== Serine protease HTRA1 (HTRA1) in Homo sapiens [Q92743] (entries 1 to 205 of 617) ==

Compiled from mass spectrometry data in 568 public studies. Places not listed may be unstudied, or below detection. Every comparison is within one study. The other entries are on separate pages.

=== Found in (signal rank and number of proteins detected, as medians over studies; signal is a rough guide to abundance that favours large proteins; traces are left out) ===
arterial media; rank 7 of 670 (1 study)
cortex-derived Silk-Ovarioids; rank 15 of 580 (1 study)
medulla-derived Silk-Ovarioids; rank 25 of 580 (1 study)
cultured adipocytes; rank 95 of 6000 (1 study)
iPSC-derived cardioids; rank 85 of 4600 (1 study)
cartilage chondrocytes; rank 71 of 3100 (1 study)
intervertebral disc; rank 36 of 750 (2 studies, 22 to 50)
inner annulus fibrosus; rank 51 of 970 (1 study)
outer annulus fibrosus; rank 67 of 1500 (1 study)
myospheres; rank 87 of 2500 (1 study)
NP/inner annulus fibrosus; rank 59 of 990 (1 study)
nucleus pulposus; rank 40 of 450 (2 studies, 22 to 59)
articular cartilage; rank 50 of 630 (3 studies, 43 to 78)
cartilage; rank 58 of 620 (1 study)
sonicate fluid; rank 120 of 2700 (1 study)
lens capsule; rank 62 of 680 (2 studies, 33 to 90)
anterior lens capsule; rank 180 of 5500 (1 study)
3D bone model; rank 160 of 3300 (1 study)
blood outgrowth endothelial cells; rank 270 of 8300 (1 study)
intracranial artery; rank 61 of 420 (1 study)
thoracic aorta; rank 260 of 6800 (1 study)
dermal fibroblasts; rank 250 of 5800 (5 studies, 94 to 980)
iPSC-derived astrocytes; rank 270 of 6800 (4 studies, 87 to 630)
articular cartilage deep zone; rank 35 of 99 (1 study)
kidney endothelial cells; rank 340 of 8500 (1 study)
gingival fibroblasts (Homo sapiens with Human alphaherpesvirus 1); rank 270 of 5200 (1 study)
lung endothelial cells; rank 360 of 8500 (1 study)
epidermis of skin equivalent; rank 240 of 3700 (1 study)
retinal pigment epithelium; rank 350 of 7100 (1 study)
liver endothelial cells; rank 380 of 8400 (1 study)
carotid atherosclerotic plaque; rank 240 of 3000 (2 studies, 66 to 410)
articular chondrocytes; rank 280 of 4000 (2 studies, 250 to 320)
cardiac organoids; rank 340 of 5200 (2 studies, 160 to 510)
brain endothelial cells; rank 430 of 8500 (1 study)
brown adipocytes; rank 260 of 3100 (1 study)
articular cartilage superficial zone; rank 53 of 120 (1 study)
inner limiting membrane; rank 130 of 670 (1 study)
articular cartilage middle zone; rank 51 of 110 (1 study)
lentoid bodies; rank 480 of 8700 (1 study)
aortic valve; rank 320 of 3800 (1 study)
iPSC-derived skeletal muscle cells; rank 180 of 1200 (1 study)
cardiac endothelial cells; rank 480 of 8400 (1 study)
endometrial stromal cells; rank 200 of 1300 (1 study)
microglia; rank 470 of 7200 (1 study)
DKFZ-BT66 cells; rank 420 of 5700 (1 study)
craniopharyngioma; rank 330 of 3600 (1 study)
femoral artery; rank 340 of 3600 (1 study)
dermis; rank 240 of 1800 (2 studies, 68 to 410)
coronary artery endothelial cells; rank 400 of 4700 (3 studies, 270 to 1500)
carotid artery; rank 200 of 1200 (2 studies, 170 to 230)
iPSC-derived endothelial cells; rank 480 of 6700 (1 study)
skull bone marrow; rank 400 of 4300 (1 study)
coronary artery; rank 190 of 880 (1 study)
infrarenal aorta; rank 300 of 2300 (1 study)
endothelial colony forming cells; rank 590 of 8300 (1 study)
blastocyst; rank 500 of 5800 (1 study)
tear fluid and conjunctival cells; rank 230 of 1100 (1 study)
tear fluid; rank 360 of 2700 (6 studies, 150 to 990)
cardiac microtissue; rank 420 of 3300 (1 study)
palmar fascia; rank 100 of 160 (1 study)
pericytes; rank 660 of 6500 (1 study)
iPSC-derived cardiac cells; rank 670 of 6800 (1 study)
astrocytes (Homo sapiens with Severe acute respiratory syndrome coronavirus 2); rank 610 of 5600 (1 study)
germinal vesicle oocytes; rank 650 of 6000 (1 study)
aortic endothelial cells; rank 660 of 6100 (2 studies, 460 to 860)
adipocytes; rank 470 of 3000 (1 study)
liver spheroids; rank 530 of 3700 (2 studies, 400 to 660)
follicular fluid; rank 280 of 980 (1 study)
astrocytes (Homo sapiens with Human immunodeficiency virus 1 with Severe acute respiratory syndrome coronavirus 2); rank 670 of 5600 (1 study)
occipital artery; rank 580 of 4200 (1 study)
pericytes (Homo sapiens with Human immunodeficiency virus 1 with Severe acute respiratory syndrome coronavirus 2); rank 740 of 6500 (1 study)
skull; rank 610 of 4200 (2 studies, 250 to 970)
renal proximal tubular epithelial cells; rank 830 of 7500 (1 study)
patient-derived glioblastoma cells; rank 610 of 4100 (1 study)
epidermal keratinocytes; rank 360 of 1300 (1 study)
vitreous humor; rank 240 of 560 (3 studies, 200 to 350)
iPSC-derived astrocytes (Homo sapiens with JC polyomavirus); rank 890 of 7600 (1 study)
renal proximal tubular epithelial cells (Homo sapiens with BK polyomavirus); rank 900 of 7500 (1 study)
mitral valve; rank 460 of 1900 (2 studies, 210 to 710)
epiretinal membrane; rank 360 of 1200 (1 study)
pericytes (Homo sapiens with Severe acute respiratory syndrome coronavirus 2); rank 870 of 6500 (1 study)
synovial membrane; rank 940 of 7000 (1 study)
lung fibroblasts on scaffold; rank 230 of 390 (1 study)
synovial fluid; rank 230 of 400 (2 studies, 170 to 290)
skin; rank 760 of 4200 (6 studies, 520 to 3200)
DAOY cells; rank 1000 of 7000 (1 study)
iPSC-derived cardiomyocytes; rank 680 of 3300 (7 studies, 170 to 1300)
aqueous humor; rank 340 of 780 (5 studies, 210 to 480)
HUVEC; rank 980 of 6500 (5 studies, 410 to 2600)
internal thoracic artery endothelial cells; rank 670 of 3000 (1 study)
HepaRG cells; rank 580 of 2200 (3 studies, 470 to 1600)
astrocytes; rank 930 of 5600 (1 study)
2-cell embryo; rank 980 of 6100 (1 study)
intervertebral disc (Homo sapiens with Mycobacterium tuberculosis); rank 470 of 1400 (1 study)
kidney organoids; rank 790 of 3800 (2 studies, 290 to 1300)
endothelial cells; rank 850 of 4300 (1 study)
bone marrow-derived mesenchymal stromal cells; rank 330 of 650 (1 study)
midbrain organoids; rank 870 of 4400 (2 studies, 150 to 1600)
amniotic fluid; rank 560 of 1700 (2 studies, 460 to 660)
cerebrospinal fluid; rank 430 of 1000 (15 studies, middle half 400 to 570)
gastric tumor stroma; rank 530 of 1500 (1 study)
iPSC-derived midbrain dopaminergic neurons; rank 1100 of 6800 (2 studies, 1100 to 1200)
limbal epithelial stem cells; rank 900 of 4100 (1 study)
cardiac fibroblasts; rank 800 of 3200 (2 studies, 150 to 1500)
coronary artery smooth muscle cells; rank 870 of 3600 (2 studies, 460 to 1300)
uterine fluid; rank 710 of 2400 (1 study)
skin fibroblasts; rank 930 of 4100 (7 studies, 340 to 3300)
stem cell-derived cardiomyocyte aggregates; rank 920 of 4000 (1 study)
WM-266-4 cells; rank 730 of 2500 (1 study)
ReN-derived astrocytes; rank 720 of 2300 (1 study)
diffuse intrinsic pontine glioma cells; rank 770 of 2600 (1 study)
intracellular in epithelial cells (Pseudomonas aeruginosa with Homo sapiens); rank 1000 of 4200 (1 study)
H1792 cells; rank 840 of 2900 (1 study)
granulosa cells; rank 990 of 4000 (4 studies, 690 to 2700)
glomeruli; rank 990 of 3800 (2 studies, 900 to 1100)
abdominal aorta; rank 390 of 600 (1 study)
sputum; rank 690 of 1800 (3 studies, 230 to 1100)
heart; rank 970 of 3600 (2 studies, 840 to 1100)
semen; rank 570 of 1300 (2 studies, 350 to 780)
temporal artery; rank 1000 of 4200 (1 study)
HFFF-TERT fibroblasts (Homo sapiens with human cytomegalovirus); rank 1200 of 5800 (1 study)
SNU-387 cells; rank 1300 of 6300 (2 studies, 950 to 1700)
stem cell-derived islets; rank 1100 of 4700 (1 study)
surgical drain fluid; rank 700 of 1700 (1 study)
meninges; rank 920 of 2800 (2 studies, 190 to 1600)
menstrual blood-derived mesenchymal stem cells; rank 630 of 1300 (1 study)
ovary; rank 840 of 2300 (1 study)
urothelial cells; rank 1500 of 7500 (1 study)
RPTEC/TERT1 cells; rank 1000 of 3300 (2 studies, 930 to 1100)
HBEC3-KT cells; rank 1200 of 4600 (1 study)
nasal secretions; rank 680 of 1400 (1 study)
CuFi-5 cells; rank 1100 of 3700 (1 study)
sperm; rank 1300 of 4500 (4 studies, 870 to 3400)
SCC13 cells; rank 1300 of 4400 (1 study)
sweat; rank 580 of 940 (1 study)
H4 cells; rank 1400 of 5100 (1 study)
SUIT-2 cells; rank 920 of 2300 (2 studies, 880 to 970)
urothelial cells (Homo sapiens with BK polyomavirus); rank 1700 of 7500 (1 study)
iPSC-derived retinal pigment epithelium; rank 1700 of 7600 (1 study)
umbilical vein endothelial cells; rank 1500 of 5900 (3 studies, 820 to 2100)
cerebral organoids; rank 1600 of 6500 (6 studies, 230 to 5100)
U-87 MG cells; rank 1100 of 3000 (3 studies, 1000 to 1600)
Tig120 fibroblasts; rank 1200 of 3500 (1 study)
BT-549 cells; rank 1700 of 7200 (2 studies, 1500 to 1900)
lens; rank 630 of 980 (1 study)
HFFF-TERT fibroblasts; rank 1700 of 6900 (2 studies, 1500 to 1800)
trigeminal ganglion; rank 970 of 2300 (1 study)
brainstem organoids; rank 1100 of 3000 (1 study)
HBLAK cells; rank 1000 of 2400 (1 study)
differentiated neural progenitor cells; rank 1600 of 5900 (1 study)
bronchial epithelial cells (Homo sapiens with Severe acute respiratory syndrome-related coronavirus); rank 1500 of 5400 (1 study)
pancreatic tumor; rank 1900 of 8200 (2 studies, 1500 to 2300)
mesangial cells; rank 1800 of 6800 (1 study)
gastric tumor tissue immune cells; rank 870 of 1600 (1 study)
N/TERT-1 keratinocytes; rank 1800 of 6900 (1 study)
adrenal gland; rank 1800 of 6300 (1 study)
glioblastoma; rank 2000 of 8300 (2 studies, 1400 to 2700)
DKFZ-BT40 cells; rank 1700 of 5600 (1 study)
Hs 766T cells; rank 1100 of 2400 (2 studies, 550 to 1700)
Hs68 cells; rank 760 of 1200 (1 study)
breast tumor; rank 1200 of 2900 (3 studies, 660 to 4000)
urinary bladder; rank 1500 of 4600 (1 study)
HFFF-TERT fibroblasts (Homo sapiens with Vaccinia virus); rank 1900 of 6900 (2 studies, 1700 to 2100)
paraganglioma; rank 1400 of 3500 (1 study)
dental pulp stem cells; rank 1500 of 4400 (1 study)
NCI-H660 cells; rank 2200 of 9500 (1 study)
SGBS preadipocytes; rank 1200 of 2600 (1 study)
triple-negative breast cancer cells; rank 1100 of 2300 (1 study)
SiHa cells; rank 900 of 1400 (1 study)
valve interstitial cells; rank 2100 of 7600 (1 study)
bronchial epithelial cells (Homo sapiens with Severe acute respiratory syndrome coronavirus 2); rank 1700 of 5400 (1 study)
drain fluid; rank 850 of 1300 (1 study)
cortical organoids; rank 1700 of 4900 (4 studies, 1300 to 2000)
ocular surface; rank 960 of 1600 (1 study)
pancreatic tumor stroma; rank 1100 of 1900 (1 study)
HSMM-C3 cells; rank 1600 of 4100 (1 study)
vertebra bone marrow; rank 1800 of 5400 (1 study)
HFFF2 cells; rank 2000 of 6700 (1 study)
breast; rank 2000 of 6600 (2 studies, 1400 to 2600)
KGN cells; rank 1600 of 4100 (1 study)
liver metastasis; rank 2100 of 7000 (1 study)
CaOV3 cells; rank 1800 of 5000 (1 study)
vertebra; rank 1900 of 5700 (1 study)
HCA2 fibroblasts; rank 1100 of 2000 (1 study)
metastatic pancreatic ductal adenocarcinoma tumor; rank 2200 of 7000 (1 study)
mesenchymal stem cells; rank 1800 of 4500 (2 studies, 1400 to 2100)
cortical neurons; rank 1200 of 2200 (1 study)
MDA-MB-231 cells; rank 1700 of 4200 (11 studies, middle half 1500 to 2200)
bone marrow mesenchymal stem cells; rank 2300 of 7100 (1 study)
lung; rank 2100 of 5800 (5 studies, 1700 to 2600)
bronchoalveolar lavage fluid; rank 1200 of 2000 (3 studies, 570 to 2600)
bile duct; rank 1900 of 4600 (1 study)
hepatocyte spheroids; rank 1600 of 3200 (3 studies, 900 to 1700)
bronchial epithelial cells; rank 1900 of 4600 (2 studies, 1400 to 2400)
lung microvascular endothelial cells; rank 1900 of 4600 (1 study)
osteoblasts; rank 2300 of 7100 (1 study)
subcutaneous adipose tissue; rank 1900 of 4800 (2 studies, 1400 to 2400)
nasal mucosa; rank 1800 of 4000 (1 study)
MRC-5 cells; rank 1700 of 3600 (2 studies, 630 to 2700)
OKF6/TERT1 cells; rank 1800 of 4100 (1 study)
fibroblasts (Homo sapiens with human cytomegalovirus); rank 2300 of 6600 (1 study)
brain microvascular endothelial cells; rank 2000 of 4900 (3 studies, 1600 to 2600)
IMR-90 cells; rank 2500 of 7500 (1 study)
HGEK-16 gingival keratinocytes; rank 1600 of 3100 (1 study)
HK-2 cells (Homo sapiens with Severe acute respiratory syndrome coronavirus 2); rank 1900 of 4300 (1 study)